Rps2-ps42 Small ribosomal subunit protein uS5, Rattus norvegicus

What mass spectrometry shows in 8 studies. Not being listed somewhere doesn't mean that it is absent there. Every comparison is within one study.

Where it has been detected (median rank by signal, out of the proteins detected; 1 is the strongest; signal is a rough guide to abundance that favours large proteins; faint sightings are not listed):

- INS-1E cells | rank 130 of 10000 (1 study)
- bone marrow mesenchymal stromal cells | rank 510 of 7300 (1 study)
- primary hepatocytes | rank 340 of 2200 (1 study)
- blood | rank 330 of 1400 (1 study)
- cerebral cortex | rank 640 of 3900 (1 study)
- INS-1 cells | rank 2100 of 5000 (1 study)
- frontal cortex | rank 3900 of 6700 (1 study)

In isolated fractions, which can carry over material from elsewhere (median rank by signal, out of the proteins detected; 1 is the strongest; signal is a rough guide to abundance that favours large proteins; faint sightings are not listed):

- liver, microsomes | rank 31 of 5400 (1 study)
- INS-1E cells, membranes | rank 120 of 9300 (1 study)
- INS-1E cells, nucleus | rank 160 of 9300 (1 study)
- INS-1E cells, cytoplasm | rank 270 of 6800 (1 study)

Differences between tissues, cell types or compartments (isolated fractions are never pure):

- cytoplasm vs total lysate, in Rattus norvegicus INS-1E cells: 1.7x lower (n=3)